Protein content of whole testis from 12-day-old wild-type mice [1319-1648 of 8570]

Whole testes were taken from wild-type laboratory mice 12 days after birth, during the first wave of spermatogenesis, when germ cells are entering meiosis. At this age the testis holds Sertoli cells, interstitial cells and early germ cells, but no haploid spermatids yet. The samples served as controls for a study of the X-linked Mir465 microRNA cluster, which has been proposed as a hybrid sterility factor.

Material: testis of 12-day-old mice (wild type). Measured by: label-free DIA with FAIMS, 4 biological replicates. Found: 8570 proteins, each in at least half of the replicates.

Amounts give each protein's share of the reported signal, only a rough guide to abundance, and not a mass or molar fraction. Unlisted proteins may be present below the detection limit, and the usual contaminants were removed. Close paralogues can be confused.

Gene name	Protein id	Name	Abundance (%)
Eif2s2	Q99L45	Eukaryotic translation initiation factor 2 subunit 2	0.014
Entpd2	O55026	Ectonucleoside triphosphate diphosphohydrolase 2	0.014
Strap	Q9Z1Z2	Serine-threonine kinase receptor-associated protein	0.014
Pin1	Q9QUR7	Peptidyl-prolyl cis-trans isomerase NIMA-interacting 1	0.014
Aldh3a1	P47739	Aldehyde dehydrogenase, dimeric NADP-preferring	0.014
Csnk2b	P67871	Casein kinase II subunit beta	0.014
Vps29	Q9QZ88	Vacuolar protein sorting-associated protein 29	0.014
Acaa1b	Q8VCH0	3-ketoacyl-CoA thiolase B, peroxisomal	0.014
Sgta	Q8BJU0	Small glutamine-rich tetratricopeptide repeat-containing protein alpha	0.014
Rab5c	P35278	Ras-related protein Rab-5C	0.014
Ublcp1	Q8BGR9	Ubiquitin-like domain-containing CTD phosphatase 1	0.014
Nomo1	Q6GQT9	BOS complex subunit NOMO1	0.014
Galnt1	O08912	Polypeptide N-acetylgalactosaminyltransferase 1	0.014
Lypla1	P97823	Acyl-protein thioesterase 1	0.014
Apoc1	P34928	Apolipoprotein C-I	0.014
Sec61a1	P61620	Protein transport protein Sec61 subunit alpha isoform 1	0.014
Cdk2	P97377	Cyclin-dependent kinase 2	0.014
Pak2	Q8CIN4	Serine/threonine-protein kinase PAK 2	0.014
Parp2	O88554	Poly [ADP-ribose] polymerase 2	0.014
Ddx42	Q810A7	ATP-dependent RNA helicase DDX42	0.014
Gng12	Q9DAS9	Guanine nucleotide-binding protein G(I)/G(S)/G(O) subunit gamma-12	0.014
Csnk2a2	O54833	Casein kinase II subunit alpha'	0.014
Larp7	Q05CL8	La-related protein 7	0.014
Pdcd6	P12815	Programmed cell death protein 6	0.014
Psmd14	O35593	26S proteasome non-ATPase regulatory subunit 14	0.014
Acp1	Q9D358	Low molecular weight phosphotyrosine protein phosphatase	0.014
Stk39	Q9Z1W9	STE20/SPS1-related proline-alanine-rich protein kinase	0.014
Ptpn1	P35821	Tyrosine-protein phosphatase non-receptor type 1	0.013
Ctnnd1	P30999	Catenin delta-1	0.013
Ptpn2	Q06180	Tyrosine-protein phosphatase non-receptor type 2	0.013
Ubfd1	Q78JW9	Ubiquitin domain-containing protein UBFD1	0.013
Fmr1	P35922	Fragile X messenger ribonucleoprotein 1	0.013
Prpf3	Q922U1	U4/U6 small nuclear ribonucleoprotein Prp3	0.013
Hccs	P53702	Holocytochrome c-type synthase	0.013
Nup107	Q8BH74	Nuclear pore complex protein Nup107	0.013
Comt	O88587	Catechol O-methyltransferase	0.013
Tmem167a	Q9CR64	Protein kish-A	0.013
Ech1	O35459	Delta(3,5)-Delta(2,4)-dienoyl-CoA isomerase, mitochondrial	0.013
Acbd3	Q8BMP6	Golgi resident protein GCP60	0.013
Eny2	Q9JIX0	Transcription and mRNA export factor ENY2	0.013
Eif4g2	Q62448	Eukaryotic translation initiation factor 4 gamma 2	0.013
Kif2a	P28740	Kinesin-like protein KIF2A	0.013
Dync1i2	O88487	Cytoplasmic dynein 1 intermediate chain 2	0.013
Aldh18a1	Q9Z110	Delta-1-pyrroline-5-carboxylate synthase	0.013
Faf2	Q3TDN2	FAS-associated factor 2	0.013
Pes1	Q9EQ61	Pescadillo homolog	0.013
Reep5	Q60870	Receptor expression-enhancing protein 5	0.013
Uba3	Q8C878	NEDD8-activating enzyme E1 catalytic subunit	0.013
Cnpy2	Q9QXT0	Protein canopy homolog 2	0.013
Rfc4	Q99J62	Replication factor C subunit 4	0.013
Ubap2l	Q80X50	Ubiquitin-associated protein 2-like	0.013
Ppm1a	P49443	Protein phosphatase 1A	0.013
Crk	Q64010	Adapter molecule crk	0.013
Vma21	Q78T54	Vacuolar ATPase assembly integral membrane protein Vma21	0.013
Q91V76	Q91V76	Ester hydrolase C11orf54 homolog	0.013
Cmtr1	Q9DBC3	Cap-specific mRNA (nucleoside-2'-O-)-methyltransferase 1	0.013
Ubqln2	Q9QZM0	Ubiquilin-2	0.013
Clptm1	Q8VBZ3	Putative lipid scramblase CLPTM1	0.013
Copg1	Q9QZE5	Coatomer subunit gamma-1	0.013
Gng5	Q80SZ7	Guanine nucleotide-binding protein G(I)/G(S)/G(O) subunit gamma-5	0.013
Serpinb1a	Q9D154	Leukocyte elastase inhibitor A	0.013
Ptk2	P34152	Focal adhesion kinase 1	0.013
Aoc3	O70423	Amine oxidase [copper-containing] 3	0.013
Ide	Q9JHR7	Insulin-degrading enzyme	0.013
Pitpnb	P53811	Phosphatidylinositol transfer protein beta isoform	0.013
Rbbp7	Q60973	Histone-binding protein RBBP7	0.013
Vnn1	Q9Z0K8	Pantetheinase	0.013
Cisd1	Q91WS0	CDGSH iron-sulfur domain-containing protein 1	0.013
Nucb1	Q02819	Nucleobindin-1	0.013
Ctnnb1	Q02248	Catenin beta-1	0.013
Ppp6c	Q9CQR6	Serine/threonine-protein phosphatase 6 catalytic subunit	0.013
Lbr	Q3U9G9	Delta(14)-sterol reductase LBR	0.013
Pdp1	Q3UV70	[Pyruvate dehydrogenase [acetyl-transferring]]-phosphatase 1, mitochondrial	0.013
Iws1	Q8C1D8	Protein IWS1 homolog	0.013
Creld2	Q9CYA0	Protein disulfide isomerase Creld2	0.013
QNG1	G3X8U3	Queuosine 5'-phosphate N-glycosylase/hydrolase	0.013
Usp28	Q5I043	Ubiquitin carboxyl-terminal hydrolase 28	0.013
Sec13	Q9D1M0	Protein SEC13 homolog	0.013
Cfdp1	O88271	Craniofacial development protein 1	0.013
Selenoh	Q3UQA7	Selenoprotein H	0.013
Gnai3	Q9DC51	Guanine nucleotide-binding protein G(i) subunit alpha-3	0.013
Usp39	Q3TIX9	Ubiquitin carboxyl-terminal hydrolase 39	0.013
Elp3	Q9CZX0	Elongator complex protein 3	0.013
Ap2a2	P17427	AP-2 complex subunit alpha-2	0.013
Nup54	Q8BTS4	Nuclear pore complex protein Nup54	0.013
Srprb	P47758	Signal recognition particle receptor subunit beta	0.013
Ubtf	P25976	Nucleolar transcription factor 1	0.013
Gtpbp4	Q99ME9	GTP-binding protein 4	0.013
Srp72	F8VQC1	Signal recognition particle subunit SRP72	0.013
Sugt1	Q9CX34	Protein SGT1 homolog	0.013
Greb1l	B9EJV3	GREB1-like protein	0.013
Fxr1	Q61584	RNA-binding protein FXR1	0.013
Rbx1	P62878	E3 ubiquitin-protein ligase RBX1	0.013
Apeh	Q8R146	Acylamino-acid-releasing enzyme	0.013
Dnaaf5	B9EJR8	Dynein axonemal assembly factor 5	0.013
Stub1	Q9WUD1	E3 ubiquitin-protein ligase CHIP	0.013
Sec23b	Q9D662	Protein transport protein Sec23B	0.013
Atp6v1h	Q8BVE3	V-type proton ATPase subunit H	0.013
Nipsnap3b	Q9CQE1	Protein NipSnap homolog 3B	0.013
Nipsnap1	O55125	Protein NipSnap homolog 1	0.013
Ddx19a	Q61655	ATP-dependent RNA helicase DDX19A	0.013
Tpmt	O55060	Thiopurine S-methyltransferase	0.013
Xrcc1	Q60596	DNA repair protein XRCC1	0.013
Sec62	Q8BU14	Translocation protein SEC62	0.013
Wbp2	P97765	WW domain-binding protein 2	0.013
Atp5mk	Q78IK2	ATP synthase F(0) complex subunit k, mitochondrial	0.013
Hmbs	P22907	Porphobilinogen deaminase	0.013
Pgam5	Q8BX10	Serine/threonine-protein phosphatase PGAM5, mitochondrial	0.013
Haus3	Q8QZX2	HAUS augmin-like complex subunit 3	0.013
Rbm25	B2RY56	RNA-binding protein 25	0.013
Atp6v1a	P50516	V-type proton ATPase catalytic subunit A	0.012
Wdr77	Q99J09	Methylosome protein WDR77	0.012
Tpm2	P58774	Tropomyosin beta chain	0.012
Fscn1	Q61553	Fascin	0.012
Mat2b	Q99LB6	Methionine adenosyltransferase 2 subunit beta	0.012
Cryl1	Q99KP3	Lambda-crystallin homolog	0.012
Ampd2	Q9DBT5	AMP deaminase 2	0.012
Acy1	Q99JW2	Aminoacylase-1	0.012
Fam98b	Q80VD1	Protein FAM98B	0.012
Timm50	Q9D880	Mitochondrial import inner membrane translocase subunit TIM50	0.012
Wdr37	Q8CBE3	WD repeat-containing protein 37	0.012
Tcerg1	Q8CGF7	Transcription elongation regulator 1	0.012
Czib	Q8BHG2	CXXC motif containing zinc binding protein	0.012
Gpx7	Q99LJ6	Glutathione peroxidase 7	0.012
Rcn1	Q05186	Reticulocalbin-1	0.012
Ccar1	Q8CH18	Cell division cycle and apoptosis regulator protein 1	0.012
Ddx46	Q569Z5	Probable ATP-dependent RNA helicase DDX46	0.012
Dnajc13	D4AFX7	DnaJ heat shock protein family (Hsp40) member C13	0.012
Ranbp2	Q9ERU9	E3 SUMO-protein ligase RanBP2	0.012
Hibadh	Q99L13	3-hydroxyisobutyrate dehydrogenase, mitochondrial	0.012
Alg2	Q9DBE8	Alpha-1,3/1,6-mannosyltransferase ALG2	0.012
Picalm	Q7M6Y3	Phosphatidylinositol-binding clathrin assembly protein	0.012
Hspbp1	Q99P31	Hsp70-binding protein 1	0.012
Flnc	Q8VHX6	Filamin-C	0.012
Xrn2	Q9DBR1	5'-3' exoribonuclease 2	0.012
Slc25a12	Q8BH59	Electrogenic aspartate/glutamate antiporter SLC25A12, mitochondrial	0.012
Tagln	P37804	Transgelin	0.012
Dazl	Q64368	Deleted in azoospermia-like	0.012
Eif3j1/Eif3j2	Q3UGC7	Eukaryotic translation initiation factor 3 subunit J-A	0.012
Efhd1	Q9D4J1	EF-hand domain-containing protein D1	0.012
Arf6	P62331	ADP-ribosylation factor 6	0.012
Snx1	Q9WV80	Sorting nexin-1	0.012
Asf1b	Q9DAP7	Histone chaperone ASF1B	0.012
Fetub	Q9QXC1	Fetuin-B	0.012
Smc4	Q8CG47	Structural maintenance of chromosomes protein 4	0.012
Mgst1	Q91VS7	Microsomal glutathione S-transferase 1	0.012
Pus7	Q91VU7	Pseudouridylate synthase 7 homolog	0.012
Bcap31	Q61335	B-cell receptor-associated protein 31	0.012
Txndc17	Q9CQM5	Thioredoxin domain-containing protein 17	0.012
Dync1li1	Q8R1Q8	Cytoplasmic dynein 1 light intermediate chain 1	0.012
Mpdu1	Q9R0Q9	Mannose-P-dolichol utilization defect 1 protein	0.012
Prpf4	Q9DAW6	U4/U6 small nuclear ribonucleoprotein Prp4	0.012
Gmds	Q8K0C9	GDP-mannose 4,6 dehydratase	0.012
Bag1	Q60739	BAG family molecular chaperone regulator 1	0.012
Smad2	Q62432	Mothers against decapentaplegic homolog 2	0.012
Ebf3	O08791	Transcription factor COE3	0.012
Gcsh	Q91WK5	Glycine cleavage system H protein, mitochondrial	0.012
Dnajc11	Q5U458	DnaJ homolog subfamily C member 11	0.012
Mme	Q61391	Neprilysin	0.012
Ndufb5	Q9CQH3	NADH dehydrogenase [ubiquinone] 1 beta subcomplex subunit 5, mitochondrial	0.012
Hk1	P17710	Hexokinase-1	0.012
Slk	O54988	STE20-like serine/threonine-protein kinase	0.012
Lmnb2	P21619	Lamin-B2	0.012
Trnt1	Q8K1J6	CCA tRNA nucleotidyltransferase 1, mitochondrial	0.012
Cops5	O35864	COP9 signalosome complex subunit 5	0.012
Ube2z	Q3UE37	Ubiquitin-conjugating enzyme E2 Z	0.012
Emc2	Q9CRD2	ER membrane protein complex subunit 2	0.012
Apmap	Q9D7N9	Adipocyte plasma membrane-associated protein	0.012
Tacc1	Q6Y685	Transforming acidic coiled-coil-containing protein 1	0.012
Plin3	Q9DBG5	Perilipin-3	0.012
Rps15	P62843	Small ribosomal subunit protein uS19	0.012
Surf6	P70279	Surfeit locus protein 6	0.012
Wnk1	P83741	Serine/threonine-protein kinase WNK1	0.012
Luc7l	Q9CYI4	Putative RNA-binding protein Luc7-like 1	0.012
Dmrt1	Q9QZ59	Doublesex- and mab-3-related transcription factor 1	0.012
Cnnm2	Q3TWN3	Metal transporter CNNM2	0.012
Rheb	Q921J2	GTP-binding protein Rheb	0.012
P4ha1	Q60715	Prolyl 4-hydroxylase subunit alpha-1	0.012
Nup205	B9EJ54	Nucleoporin 205	0.012
Nup153	E9Q3G8	Nuclear pore complex protein Nup153	0.012
Sgpl1	Q8R0X7	Sphingosine-1-phosphate lyase 1	0.012
Ppp4c	P97470	Serine/threonine-protein phosphatase 4 catalytic subunit	0.012
Xrcc5	P27641	X-ray repair cross-complementing protein 5	0.012
Hgs	Q99LI8	Hepatocyte growth factor-regulated tyrosine kinase substrate	0.012
Mri1	Q9CQT1	Methylthioribose-1-phosphate isomerase	0.012
Ndufb3	Q9CQZ6	NADH dehydrogenase [ubiquinone] 1 beta subcomplex subunit 3	0.012
Ftl1	P29391	Ferritin light chain 1	0.012
Nudt19	P11930	Acyl-coenzyme A diphosphatase NUDT19	0.012
Sepsecs	Q6P6M7	O-phosphoseryl-tRNA(Sec) selenium transferase	0.012
Hsd17b10	O08756	3-hydroxyacyl-CoA dehydrogenase type-2	0.012
Tpm4	Q6IRU2	Tropomyosin alpha-4 chain	0.012
Pacsin2	Q9WVE8	Protein kinase C and casein kinase substrate in neurons protein 2	0.012
Actr1a	P61164	Alpha-centractin	0.012
Nedd4l	Q8CFI0	E3 ubiquitin-protein ligase NEDD4-like	0.012
Riox2	Q8CD15	Ribosomal oxygenase 2	0.012
Aldh16a1	Q571I9	Aldehyde dehydrogenase family 16 member A1	0.012
Blvrb	Q923D2	Flavin reductase (NADPH)	0.012
Itga8	A2ARA8	Integrin alpha-8	0.012
Srpk2	O54781	SRSF protein kinase 2	0.012
Pck2	Q8BH04	Phosphoenolpyruvate carboxykinase [GTP], mitochondrial	0.012
Ndufb6	Q3UIU2	NADH dehydrogenase [ubiquinone] 1 beta subcomplex subunit 6	0.012
Lin7c	O88952	Protein lin-7 homolog C	0.012
Tsc22d3	Q9Z2S7	TSC22 domain family protein 3	0.012
Slc25a13	Q9QXX4	Electrogenic aspartate/glutamate antiporter SLC25A13, mitochondrial	0.012
Naa50	Q6PGB6	N-alpha-acetyltransferase 50	0.012
Mtor	Q9JLN9	Serine/threonine-protein kinase mTOR	0.012
Smarcc1	P97496	SWI/SNF complex subunit SMARCC1	0.012
Hibch	Q8QZS1	3-hydroxyisobutyryl-CoA hydrolase, mitochondrial	0.012
Caskin1	Q6P9K8	Caskin-1	0.012
Dock7	Q8R1A4	Dedicator of cytokinesis protein 7	0.011
Rap2a	Q80ZJ1	Ras-related protein Rap-2a	0.011
Nae1	Q8VBW6	NEDD8-activating enzyme E1 regulatory subunit	0.011
Hp	Q61646	Haptoglobin	0.011
Pfdn6	Q03958	Prefoldin subunit 6	0.011
Nat10	Q8K224	RNA cytidine acetyltransferase	0.011
Ugp2	Q91ZJ5	UTP--glucose-1-phosphate uridylyltransferase	0.011
Abhd10	Q6PE15	Palmitoyl-protein thioesterase ABHD10, mitochondrial	0.011
Tmx3	Q8BXZ1	Protein disulfide-isomerase TMX3	0.011
Atad1	Q9D5T0	Outer mitochondrial transmembrane helix translocase	0.011
Nop2	Q922K7	28S rRNA (cytosine-C(5))-methyltransferase	0.011
Ist1	Q9CX00	IST1 homolog	0.011
Pcnp	Q6P8I4	PEST proteolytic signal-containing nuclear protein	0.011
Phpt1	Q9DAK9	14 kDa phosphohistidine phosphatase	0.011
Ankhd1	E9PUR0	Ankyrin repeat and KH domain containing 1	0.011
Casp6	O08738	Caspase-6	0.011
Pcyt1a	P49586	Choline-phosphate cytidylyltransferase A	0.011
Mien1	Q9CQ86	Migration and invasion enhancer 1	0.011
S100a10	P08207	Protein S100-A10	0.011
Drap1	Q9D6N5	Dr1-associated corepressor	0.011
Nt5e	Q61503	5'-nucleotidase	0.011
Emc1	Q8C7X2	ER membrane protein complex subunit 1	0.011
Acss2	Q9QXG4	Acetyl-coenzyme A synthetase, cytoplasmic	0.011
Fhl3	Q9R059	Four and a half LIM domains protein 3	0.011
Fdx1	P46656	Adrenodoxin, mitochondrial	0.011
Ddx3x	Q62167	ATP-dependent RNA helicase DDX3X	0.011
Sypl1	O09117	Synaptophysin-like protein 1	0.011
Sec24c	G3X972	Sec24 related gene family, member C (S. cerevisiae)	0.011
Ubl4a	P21126	Ubiquitin-like protein 4A	0.011
Psap	Q61207	Prosaposin	0.011
Ehd1	Q9WVK4	EH domain-containing protein 1	0.011
Thrap3	Q569Z6	Thyroid hormone receptor-associated protein 3	0.011
Hnrnpll	Q921F4	Heterogeneous nuclear ribonucleoprotein L-like	0.011
Smc1b	Q920F6	Structural maintenance of chromosomes protein 1B	0.011
Cope	O89079	Coatomer subunit epsilon	0.011
Scfd1	Q8BRF7	Sec1 family domain-containing protein 1	0.011
Map1s	Q8C052	Microtubule-associated protein 1S	0.011
Smpd4	Q6ZPR5	Sphingomyelin phosphodiesterase 4	0.011
Tmem11	Q8BK08	Transmembrane protein 11, mitochondrial	0.011
Arglu1	Q3UL36	Arginine and glutamate-rich protein 1	0.011
Serpinf2	Q61247	Alpha-2-antiplasmin	0.011
Idi1	P58044	Isopentenyl-diphosphate Delta-isomerase 1	0.011
Tsc2	Q61037	Tuberin	0.011
Purb	O35295	Transcriptional regulator protein Pur-beta	0.011
Nup98	Q6PFD9	Nuclear pore complex protein Nup98-Nup96	0.011
Piwil2	Q8CDG1	Piwi-like protein 2	0.011
Tjp1	P39447	Tight junction protein 1	0.011
Preb	Q9WUQ2	Guanine nucleotide-exchange factor SEC12	0.011
Dhrs1	Q99L04	Dehydrogenase/reductase SDR family member 1	0.011
Atp6v0d1	P51863	V-type proton ATPase subunit d 1	0.011
Ptgr2	Q8VDQ1	Prostaglandin reductase 2	0.011
Apoo	Q9DCZ4	MICOS complex subunit Mic26	0.011
Pld3	O35405	5'-3' exonuclease PLD3	0.011
Mpc2	Q9D023	Mitochondrial pyruvate carrier 2	0.011
Nip7	Q9CXK8	60S ribosome subunit biogenesis protein NIP7 homolog	0.011
Glul	P15105	Glutamine synthetase	0.011
Nup62	Q63850	Nuclear pore glycoprotein p62	0.011
Rpa2	Q62193	Replication protein A 32 kDa subunit	0.011
Ncbp2	Q9CQ49	Nuclear cap-binding protein subunit 2	0.011
Vps26a	P40336	Vacuolar protein sorting-associated protein 26A	0.011
Fbxo22	Q78JE5	F-box only protein 22	0.011
Fbxl19	Q6PB97	F-box/LRR-repeat protein 19	0.011
Stat1	P42225	Signal transducer and activator of transcription 1	0.011
Wbp11	Q923D5	WW domain-binding protein 11	0.011
Gtf2f2	Q8R0A0	General transcription factor IIF subunit 2	0.011
Npc2	Q9Z0J0	NPC intracellular cholesterol transporter 2	0.011
Trim12c	D3Z3L3	Tripartite motif-containing protein 5	0.011
Aldh3a2	P47740	Aldehyde dehydrogenase family 3 member A2	0.011
Dcn	P28654	Decorin	0.011
Ddx24	Q9ESV0	ATP-dependent RNA helicase DDX24	0.011
Slc7a6	Q8BGK6	Y+L amino acid transporter 2	0.011
Oga	Q9EQQ9	Protein O-GlcNAcase	0.011
Itga6	Q61739	Integrin alpha-6	0.011
Nptn	P97300	Neuroplastin	0.011
Cenpv	Q9CXS4	Centromere protein V	0.011
Rfc3	Q8R323	Replication factor C subunit 3	0.011
Dynll2	Q9D0M5	Dynein light chain 2, cytoplasmic	0.011
Prpf40a	Q9R1C7	Pre-mRNA-processing factor 40 homolog A	0.011
Slc25a20	Q9Z2Z6	Mitochondrial carnitine/acylcarnitine carrier protein	0.011
Samhd1	Q60710	Deoxynucleoside triphosphate triphosphohydrolase SAMHD1	0.011
Grb2	Q60631	Growth factor receptor-bound protein 2	0.011
Bpnt1	Q9Z0S1	3'(2'),5'-bisphosphate nucleotidase 1	0.011
Ndufa7	Q9Z1P6	NADH dehydrogenase [ubiquinone] 1 alpha subcomplex subunit 7	0.011
Btaf1	E9QAE3	B-TFIID TATA-box binding protein associated factor 1	0.011
Lama1	P19137	Laminin subunit alpha-1	0.011
Wdr43	Q6ZQL4	WD repeat-containing protein 43	0.011
Dhrs7b	Q99J47	Dehydrogenase/reductase SDR family member 7B	0.011
Folr1	P35846	Folate receptor alpha	0.011
H1-6	Q07133	Histone H1t	0.011
Larp1	Q6ZQ58	La-related protein 1	0.011
Rbbp9	O88851	Serine hydrolase RBBP9	0.011
Mccc1	Q99MR8	Methylcrotonoyl-CoA carboxylase subunit alpha, mitochondrial	0.011
Bckdha	P50136	2-oxoisovalerate dehydrogenase subunit alpha, mitochondrial	0.011
Snw1	Q9CSN1	SNW domain-containing protein 1	0.011
Ndufb10	Q9DCS9	NADH dehydrogenase [ubiquinone] 1 beta subcomplex subunit 10	0.011
Trip12	G5E870	E3 ubiquitin-protein ligase TRIP12	0.011
Lamtor2	Q9JHS3	Ragulator complex protein LAMTOR2	0.011
Des	P31001	Desmin	0.011
Tmed7	D3YZZ5	Transmembrane p24 trafficking protein 7	0.011
Iqcb1	Q8BP00	IQ calmodulin-binding motif-containing protein 1	0.011
Srpra	Q9DBG7	Signal recognition particle receptor subunit alpha	0.011
Celf2	Q9Z0H4	CUGBP Elav-like family member 2	0.011
Apoa2	P09813	Apolipoprotein A-II	0.011
Polr2b	Q8CFI7	DNA-directed RNA polymerase II subunit RPB2	0.011
Pabpc4	Q6PHQ9	Polyadenylate-binding protein	0.011
Cul5	Q9D5V5	Cullin-5	0.011
Uchl5	Q9WUP7	Ubiquitin carboxyl-terminal hydrolase isozyme L5	0.011
Rsu1	Q01730	Ras suppressor protein 1	0.011
Hsd17b12	O70503	Very-long-chain 3-oxoacyl-CoA reductase	0.011
Pnn	O35691	Pinin	0.011
Snrpf	P62307	Small nuclear ribonucleoprotein F	0.011
Adss2	P46664	Adenylosuccinate synthetase isozyme 2	0.011
Ncbp1	Q3UYV9	Nuclear cap-binding protein subunit 1	0.01
Fryl	F8VQ05	FRY like transcription coactivator	0.01
Gemin5	Q8BX17	Gem-associated protein 5	0.01
Gdi1	P50396	Rab GDP dissociation inhibitor alpha	0.01
Prune1	Q8BIW1	Exopolyphosphatase PRUNE1	0.01
Zranb2	Q9R020	Zinc finger Ran-binding domain-containing protein 2	0.01
Wdr5	P61965	WD repeat-containing protein 5	0.01
Col11a1	Q61245	Collagen alpha-1(XI) chain	0.01
Ufl1	Q8CCJ3	E3 UFM1-protein ligase 1	0.01